== LDBPK_170120, ATP pyrophosphate-lyase in Leishmania donovani [E9BD36] ==

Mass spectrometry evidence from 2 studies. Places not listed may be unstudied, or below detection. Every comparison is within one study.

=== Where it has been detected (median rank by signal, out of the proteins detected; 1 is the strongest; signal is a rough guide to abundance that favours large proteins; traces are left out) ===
cultured cells	no. 2800 of 5800 (2 studies, 2700 to 2900)

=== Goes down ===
48 h putrescine starvation vs putrescine-supplemented 0 h [Leishmania donovani ornithine decarboxylase deletion (del-odc) promastigotes]: 1.3× (n=3)
24 h spermidine starvation vs spermidine-supplemented 0 h [Leishmania donovani spermidine synthase deletion (del-spdsyn) promastigotes]: 1.4× (n=3)
48 h spermidine starvation vs spermidine-supplemented 0 h [Leishmania donovani spermidine synthase deletion (del-spdsyn) promastigotes]: 1.5× (n=3)